Proteins of filamentous chemosynthetic microbial biofilms from the Tor Caldara shallow-water gas vent, Mediterranean Sea [1-220 of 1320]

Filamentous microbial biofilms grow where carbon dioxide and hydrogen sulfide bubble from the seafloor at Tor Caldara, a shallow-water gas vent in the Mediterranean. This page combines a young biofilm, grown for four days on sterile glass slides placed in the venting area, with an established biofilm collected from rocks by a diver. These communities are dominated by Epsilonproteobacteria such as Sulfurovum and by Gammaproteobacteria, which gain energy by oxidizing reduced sulfur compounds and build biomass from CO2. Proteins were identified by matching spectra to genes predicted from the biofilms' own metagenomes, so each protein is a community-level assignment, not a single organism's.

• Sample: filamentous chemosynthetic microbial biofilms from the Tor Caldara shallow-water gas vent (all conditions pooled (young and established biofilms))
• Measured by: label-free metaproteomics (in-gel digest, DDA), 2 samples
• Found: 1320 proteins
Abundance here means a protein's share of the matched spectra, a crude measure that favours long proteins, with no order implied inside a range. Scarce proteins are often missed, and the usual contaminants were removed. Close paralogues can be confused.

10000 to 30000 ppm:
gene	protein
fusA	Elongation factor G
HELGO_WM2880	ATP-citrate (Pro-S-)-lyase, subunit 2 (EC)
HELGO_WM3177	Pyruvate:ferredoxin oxidoreductase, alpha subunit (EC)
HELGO_WM3182	Pyruvate:ferredoxin oxidoreductase, alpha subunit (EC)

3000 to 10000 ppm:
symbol	protein	organism
aspS	Aspartate--tRNA(Asp/Asn) ligase	uncultured Sulfurovum
atpA	ATP synthase subunit alpha	uncultured Sulfurovum
atpD	ATP synthase subunit beta	uncultured Thiotrichaceae
atpD	ATP synthase subunit beta	Hydrogenovibrio crunogenus
bipA	Large ribosomal subunit assembly factor BipA	uncultured Sulfurovum
cbbL2	Ribulose bisphosphate carboxylase large chain 2	Hydrogenovibrio crunogenus
csoS1C	Carboxysome shell protein CsoS1C	Hydrogenovibrio crunogenus
cysN	Sulfate adenylyltransferase subunit 1	uncultured Sulfurovum
dnaK	Chaperone protein DnaK	uncultured Sulfurovum
fbp	Fructose-1,6-bisphosphatase class 1	Hydrogenovibrio crunogenus
glyA	Serine hydroxymethyltransferase	uncultured Sulfurovum
groEL	Chaperonin GroEL	Hydrogenovibrio crunogenus
HELGO_WM1272	Phosphate regulon transcriptional regulatory protein PhoB (SphR)	uncultured Sulfurovum
HELGO_WM13298	60 kDa chaperonin	uncultured Sulfurovum
HELGO_WM13432	Glutamine synthetase	uncultured Sulfurovum
HELGO_WM14100	Pyruvate carboxylase subunit B (Biotin-containing) (EC)	uncultured Sulfurovum
HELGO_WM14993	Nitrate ABC transporter, nitrate-binding protein	uncultured Sulfurovum
HELGO_WM1544	Sulfur oxidation molybdopterin C protein	uncultured Sulfurovum
HELGO_WM1799	Sensory box/GGDEF family protein	uncultured Sulfurovum
HELGO_WM18340	Succinate dehydrogenase flavoprotein subunit	uncultured Sulfurovum
HELGO_WM19311	Retron-type RNA-directed DNA polymerase (EC)	uncultured Sulfurovum
HELGO_WM20802	D-3-phosphoglycerate dehydrogenase	uncultured Sulfurovum
HELGO_WM21914	Sulfide dehydrogenase [flavocytochrome C] flavoprotein chain (EC)	uncultured Sulfurovum
HELGO_WM23113	Protein export cytoplasm protein SecA ATPase RNA helicase (TC 3.A.5.1.1)	uncultured Sulfurovum
HELGO_WM26488	ATP-citrate (Pro-S-)-lyase, subunit 1 (EC)	uncultured Sulfurovum
HELGO_WM28398	Aconitate hydratase B	uncultured Sulfurovum
HELGO_WM3122	Sulfide:quinone oxidoreductase	uncultured Sulfurovum
HELGO_WM3176	Pyruvate:ferredoxin oxidoreductase, beta subunit (EC)	uncultured Sulfurovum
HELGO_WM3178	Carbon monoxide dehydrogenase	uncultured Sulfurovum
HELGO_WM3180	Ferredoxin oxidoreductase gamma subunit	uncultured Sulfurovum
HELGO_WM3181	Pyruvate:ferredoxin oxidoreductase, beta subunit (EC)	uncultured Sulfurovum
HELGO_WM3192	Tellurite resistance protein	uncultured Sulfurovum
HELGO_WM3541	isocitrate dehydrogenase (NADP(+))	uncultured Sulfurovum
HELGO_WM4038	Probable ATP-binding protein YbiT	uncultured Sulfurovum
HELGO_WM4735	Glutamate synthase	uncultured Sulfurovum
HELGO_WM4997	Chaperone protein ClpB	uncultured Sulfurovum
HELGO_WM6505	Anaerobic dehydrogenases, typically selenocysteine-containing	uncultured Sulfurovum
HELGO_WM6722	Aconitate hydratase B	uncultured Sulfurovum
HELGO_WM73806	Dissimilatory sulfite reductase, alpha subunit (EC)	uncultured Thiotrichaceae
HELGO_WM7513	GMP synthase (glutamine-hydrolyzing)	uncultured Sulfurovum
HELGO_WM8240	2-oxoglutarate:ferredoxin oxidoreductase	uncultured Sulfurovum
HELGO_WM8689	Iron-sulfur cluster carrier protein	uncultured Sulfurovum
HELGO_WM8862	Dissimilatory sulfite reductase, beta subunit (EC)	uncultured Thiotrichaceae
HELGO_WM8997	cysteine desulfurase	uncultured Sulfurovum
HELGO_WM9118	Nitrogen fixation protein NifU	uncultured Sulfurovum
htpG	Chaperone protein HtpG	uncultured Sulfurovum
ileS	Isoleucine--tRNA ligase	uncultured Sulfurovum
ilvC	Ketol-acid reductoisomerase (NADP(+))	uncultured Sulfurovum
mreB	Cell shape-determining protein MreB	uncultured Sulfurovum
rplE	Large ribosomal subunit protein uL5	uncultured Sulfurovum
rpoB	DNA-directed RNA polymerase subunit beta	Sulfurovum sp.
rpoC	DNA-directed RNA polymerase subunit beta'	uncultured Sulfurovum
rpsD	Small ribosomal subunit protein uS4	uncultured Sulfurovum
sucC	Succinate--CoA ligase	uncultured Sulfurovum
Tcr_0156	Sulfur dehydrogenase subunit SoxC	Hydrogenovibrio crunogenus
thiC	Phosphomethylpyrimidine synthase	uncultured Sulfurovum
thrS	Threonine--tRNA ligase	uncultured Sulfurovum
tuf	Elongation factor Tu	uncultured Sulfurovum
tuf1	Elongation factor Tu	Hydrogenovibrio crunogenus

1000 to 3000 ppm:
gene name	protein name	matched species
acnB	Aconitate hydratase B	Hahella chejuensis
ahcY	Adenosylhomocysteinase	uncultured Thiotrichaceae
argG	Argininosuccinate synthase	uncultured Thiotrichaceae
atpA	ATP synthase subunit alpha	Hydrogenovibrio crunogenus
atpB	ATP synthase subunit beta, chloroplastic	Cylindrotheca closterium
atpG	ATP synthase gamma chain	uncultured Sulfurovum
bipA	Large ribosomal subunit assembly factor BipA	Hydrogenovibrio crunogenus
CYCCA115_LOCUS1109	Histone H4	Cylindrotheca closterium
CYCCA115_LOCUS9747	Actin	Cylindrotheca closterium
dabA	Probable inorganic carbon transporter subunit DabA	uncultured Sulfurovum
dsrA	Sulfite reductase, dissimilatory-type subunit alpha	Allochromatium vinosum
ftsZ	Cell division protein FtsZ	uncultured Sulfurovum
fumC	Fumarate hydratase class II	uncultured Sulfurovum
fusA	Elongation factor G	Hydrogenovibrio crunogenus
gmd	GDP-mannose 4,6-dehydratase	uncultured Sulfurovum
groEL	Chaperonin GroEL	Buchnera aphidicola
groEL1	Chaperonin GroEL 1	Cereibacter sphaeroides
groL	Chaperonin GroEL	Methylococcus capsulatus
guaB	Inosine-5'-monophosphate dehydrogenase	uncultured Sulfurovum
HELGO_WM10269	26 kDa antigen	uncultured Sulfurovum
HELGO_WM10272	Sulfide dehydrogenase [flavocytochrome C] flavoprotein chain (EC)	uncultured Sulfurovum
HELGO_WM10703	Phosphoserine aminotransferase (EC)	uncultured Sulfurovum
HELGO_WM11833	Adenylosuccinate lyase	uncultured Sulfurovum
HELGO_WM11872	Carbamoyl phosphate synthase arginine-specific large chain, chloroplastic	uncultured Sulfurovum
HELGO_WM12659	Superoxide reductase (EC)	uncultured Sulfurovum
HELGO_WM13109	Chaperone protein ClpB	uncultured Sulfurovum
HELGO_WM13831	Proline--tRNA ligase	uncultured Sulfurovum
HELGO_WM14301	Carboxyl-terminal protease (EC)	uncultured Sulfurovum
HELGO_WM1435	UDP-glucose 4-epimerase	uncultured Sulfurovum
HELGO_WM1463	UTP--glucose-1-phosphate uridylyltransferase	uncultured Sulfurovum
HELGO_WM14646	50S ribosomal protein L3	uncultured Sulfurovum
HELGO_WM1465	Glycosyltransferase	uncultured Sulfurovum
HELGO_WM14691	VWFA domain-containing protein	uncultured Sulfurovum
HELGO_WM14917	Chaperone protein DnaK	uncultured Sulfurovum
HELGO_WM15204	Pyruvate:ferredoxin oxidoreductase, alpha subunit (EC)	uncultured Sulfurovum
HELGO_WM15277	DNA topoisomerase (ATP-hydrolyzing)	uncultured Sulfurovum
HELGO_WM15529	Sulfide:quinone oxidoreductase	uncultured Sulfurovum
HELGO_WM15893	Aspartokinase	uncultured Sulfurovum
HELGO_WM16006	glycine--tRNA ligase	uncultured Sulfurovum
HELGO_WM16110	SSU ribosomal protein S1p	uncultured Sulfurovum
HELGO_WM16122	Cytochrome c oxidase subunit 2	uncultured Sulfurovum
HELGO_WM16237	Thioredoxin reductase (EC)	uncultured Sulfurovum
HELGO_WM16470	Ribosomal protein S6 glutaminyl transferase	uncultured Sulfurovum
HELGO_WM16718	Anaerobic dehydrogenases, typically selenocysteine-containing	uncultured Sulfurovum
HELGO_WM16742	MotA/TolQ/ExbB proton channel family protein	uncultured Sulfurovum
HELGO_WM16786	Alanine--tRNA ligase	uncultured Sulfurovum
HELGO_WM17171	General secretion pathway protein D / Type II secretion outermembrane pore forming protein (PulD)	uncultured Sulfurovum
HELGO_WM17449	NADH-quinone oxidoreductase	uncultured Sulfurovum
HELGO_WM18339	Fumarate reductase iron-sulfur subunit	uncultured Sulfurovum
HELGO_WM18369	TonB system biopolymer transport component Chromosome segregation ATPase	uncultured Sulfurovum
HELGO_WM19281	Transketolase	uncultured Sulfurovum
HELGO_WM19688	Translation initiation factor IF-2	uncultured Sulfurovum
HELGO_WM19750	Adenylosuccinate synthetase	uncultured Sulfurovum
HELGO_WM19796	Ribosome hibernation promoting factor	uncultured Sulfurovum
HELGO_WM19995	Anaerobic dimethyl sulfoxide reductase chain A (EC)	uncultured Thiotrichaceae
HELGO_WM20321	Nitrite reductase	uncultured Thiotrichaceae
HELGO_WM21121	Enolase (EC)	uncultured Sulfurovum
HELGO_WM21122	Enolase	uncultured Sulfurovum
HELGO_WM217	Pyruvate:ferredoxin oxidoreductase, gamma subunit (EC)	uncultured Sulfurovum
HELGO_WM22025	Membrane protease family protein HP0248	uncultured Sulfurovum
HELGO_WM2375	Chaperone protein ClpB	uncultured Sulfurovum
HELGO_WM24507	Assimilatory nitrate reductase large subunit	uncultured Sulfurovum
HELGO_WM26828	Protein similar to glutamate synthase	uncultured Thiotrichaceae
HELGO_WM27676	Acetate--CoA ligase	uncultured Sulfurovum
HELGO_WM27932	(S)-2-hydroxy-acid oxidase (EC)	uncultured Sulfurovum
HELGO_WM28606	Transcription termination factor Rho	uncultured Sulfurovum
HELGO_WM28615	Enoyl-[acyl-carrier-protein] reductase	uncultured Sulfurovum
HELGO_WM28887	Glutamate dehydrogenase	uncultured Sulfurovum
HELGO_WM28899	Secreted protein, suppressor for copper-sensitivity ScsC	uncultured Sulfurovum
HELGO_WM29267	Nitrogen regulatory protein P-II	uncultured Sulfurovum
HELGO_WM29624	Methionine--tRNA ligase	uncultured Sulfurovum
HELGO_WM30456	Malate dehydrogenase (EC)	uncultured Sulfurovum
HELGO_WM30943	Small ribosomal subunit protein uS3	uncultured Sulfurovum
HELGO_WM3096	Cytochrome c oxidase polypeptide I (EC)	uncultured Sulfurovum
HELGO_WM3116	Cytochrome c oxidase subunit CcoO (EC)	uncultured Sulfurovum
HELGO_WM3162	Cell division protein FtsH (EC)	uncultured Sulfurovum
HELGO_WM3175	Pyruvate:ferredoxin oxidoreductase, gamma subunit (EC)	uncultured Sulfurovum
HELGO_WM3193	Virion core protein (Lumpy skin disease virus)	uncultured Sulfurovum
HELGO_WM31946	Glutamine synthetase	uncultured Thiotrichaceae
HELGO_WM32837	UDP-glucose 6-dehydrogenase	uncultured Sulfurovum
HELGO_WM33663	Phospho-2-dehydro-3-deoxyheptonate aldolase	uncultured Sulfurovum
HELGO_WM3403	D-3-phosphoglycerate dehydrogenase	uncultured Sulfurovum
HELGO_WM3409	Cytochrome oxidase biogenesis protein Sco1/SenC/PrrC, copper metallochaperone	uncultured Sulfurovum
HELGO_WM35444	Urea ABC transporter, urea binding protein	uncultured Thiotrichaceae
HELGO_WM35646	O-succinylhomoserine sulfhydrylase	uncultured Sulfurovum
HELGO_WM3574	Large protein containing transglutaminase-like domain	uncultured Sulfurovum
HELGO_WM3578	Protein containing domains DUF404, DUF407	uncultured Sulfurovum
HELGO_WM36096	ATP-dependent hsl protease ATP-binding subunit HslU	uncultured Sulfurovum
HELGO_WM36516	isocitrate dehydrogenase (NADP(+))	uncultured Sulfurovum
HELGO_WM3694	Nitrate ABC transporter, ATP-binding protein	uncultured Sulfurovum
HELGO_WM38349	Stomatin/prohibitin-family membrane protease subunit YbbK	uncultured Sulfurovum
HELGO_WM3908	Iron-sulfur cluster assembly protein SufB	uncultured Sulfurovum
HELGO_WM4217	UDP-glucose dehydrogenase (EC)	uncultured Sulfurovum
HELGO_WM4225	Sulfate adenylyltransferase subunit 2 (EC)	uncultured Sulfurovum
HELGO_WM4236	Methionine synthase	uncultured Sulfurovum
HELGO_WM42374	Transcriptional regulatory protein YebC	uncultured Sulfurovum
HELGO_WM44887	Leucine--tRNA ligase	uncultured Sulfurovum
HELGO_WM45476	Glutamate-1-semialdehyde 2,1-aminomutase	uncultured Sulfurovum
HELGO_WM4804	NADH-ubiquinone oxidoreductase chain G (EC)	uncultured Sulfurovum
HELGO_WM48438	Ribonucleoside-diphosphate reductase	uncultured Sulfurovum
HELGO_WM4957	oligopeptidase A	uncultured Sulfurovum
HELGO_WM5141	3-oxoacyl-[acyl-carrier protein] reductase (EC)	uncultured Sulfurovum
HELGO_WM52195	Nitrate ABC transporter, ATP-binding protein	uncultured Sulfurovum
HELGO_WM54148	Phosphomannomutase ))	uncultured Sulfurovum
HELGO_WM5650	Thiamine pyrimidine synthase	uncultured Sulfurovum
HELGO_WM56886	Ubiquinol cytochrome C oxidoreductase, cytochrome C1 subunit	uncultured Sulfurovum
HELGO_WM59040	Translation elongation factor G paralog	uncultured Thiotrichaceae
HELGO_WM60135	Phosphoribosylformylglycinamidine synthase subunit PurL	uncultured Sulfurovum
HELGO_WM6503	Fe-S-cluster-containing hydrogenase components 1	uncultured Sulfurovum
HELGO_WM6556	MoxR-like ATPase in aerotolerance operon	uncultured Sulfurovum
HELGO_WM7388	Glutamine--tRNA ligase	uncultured Sulfurovum
HELGO_WM8183	DEAD-box ATP-dependent RNA helicase CshA (EC)	uncultured Sulfurovum
HELGO_WM84527	Type IV fimbrial assembly, ATPase PilB	uncultured Sulfurovum
HELGO_WM8960	Retron-type RNA-directed DNA polymerase (EC)	uncultured Sulfurovum
HELGO_WM9752	3-oxoacyl-[acyl-carrier-protein] synthase 2	uncultured Sulfurovum
HELGO_WM9798	Lon protease	uncultured Sulfurovum
HELGO_WM9835	Retron-type RNA-directed DNA polymerase (EC)	uncultured Sulfurovum
HELGO_WM9848	Tyrosine--tRNA ligase	uncultured Sulfurovum
htpG	Chaperone protein HtpG	Hydrogenovibrio crunogenus
lysA	Diaminopimelate decarboxylase	uncultured Sulfurovum
LYZ	Lysozyme C	Gallus gallus
metK	S-adenosylmethionine synthase	uncultured Sulfurovum
ndk	Nucleoside diphosphate kinase	uncultured Sulfurovum
nuoD	NADH-quinone oxidoreductase subunit D	uncultured Sulfurovum
pckA	Phosphoenolpyruvate carboxykinase (ATP)	uncultured Sulfurovum
pgk	Phosphoglycerate kinase	uncultured Sulfurovum
pheS	Phenylalanine--tRNA ligase alpha subunit	uncultured Sulfurovum
psbB	Photosystem II CP47 reaction center protein	Cylindrotheca closterium
purH	Bifunctional purine biosynthesis protein PurH	uncultured Sulfurovum
pyrH	Uridylate kinase	uncultured Sulfurovum
rbcL	Ribulose bisphosphate carboxylase large chain	Cylindrotheca closterium
rbcL	Ribulose bisphosphate carboxylase large chain	Arabidopsis thaliana
recA	Protein RecA	uncultured Sulfurovum
rplB	Large ribosomal subunit protein uL2	Sulfurovum sp.
rplK	Large ribosomal subunit protein uL11	uncultured Sulfurovum
rplM	Large ribosomal subunit protein uL13	Sulfurovum sp.
rplN	Large ribosomal subunit protein uL14	uncultured Sulfurovum
rpoA	DNA-directed RNA polymerase subunit alpha	uncultured Sulfurovum
rpoB	DNA-directed RNA polymerase subunit beta	Hydrogenovibrio crunogenus
rpoC	DNA-directed RNA polymerase subunit beta'	Hydrogenovibrio crunogenus
rpsB	Small ribosomal subunit protein uS2	Hydrogenovibrio crunogenus
rpsB	Small ribosomal subunit protein uS2	Sulfurovum sp.
rpsG	Small ribosomal subunit protein uS7	uncultured Sulfurovum
rpsH	Small ribosomal subunit protein uS8	uncultured Sulfurovum
rpsM	Small ribosomal subunit protein uS13	uncultured Sulfurovum
secD	Protein translocase subunit SecD	uncultured Sulfurovum
sigA	RNA polymerase sigma factor SigA	uncultured Sulfurovum
sucD	Succinate--CoA ligase	uncultured Sulfurovum
Tcr_0244	Transketolase	Hydrogenovibrio crunogenus
Tcr_0245	Glyceraldehyde-3-phosphate dehydrogenase	Hydrogenovibrio crunogenus
Tcr_0248	Fructose-1,6-bisphosphate aldolase	Hydrogenovibrio crunogenus
Tcr_1001	Pyruvate dehydrogenase E1 component	Hydrogenovibrio crunogenus
Tcr_1549	Sulfate thiol esterase SoxB	Hydrogenovibrio crunogenus
Tcr_1690	Nucleotidyl transferase family protein	Hydrogenovibrio crunogenus
topA	DNA topoisomerase 1	uncultured Sulfurovum
tuf	Elongation factor Tu	Sulfurovum sp.
valS	Valine--tRNA ligase	uncultured Sulfurovum

Enzymes of the reductive tricarboxylic acid cycle dominate the top, including pyruvate:ferredoxin oxidoreductase subunits, both ATP-citrate lyase subunits and 2-oxoglutarate:ferredoxin oxidoreductase; this is the CO2-fixation route used by sulfur-oxidizing Epsilonproteobacteria. The Calvin cycle of the gammaproteobacterial partners is also represented by RuBisCO large chain and a carboxysome shell protein, alongside sulfur-oxidation enzymes such as SoxC, sulfide:quinone oxidoreductase, flavocytochrome c sulfide dehydrogenase and dissimilatory sulfite reductase. Because young and established biofilms differ in which bacterial class prevails, the pooled ranking reflects a mixture of both stages, and protein names were transferred from reference sequences by similarity.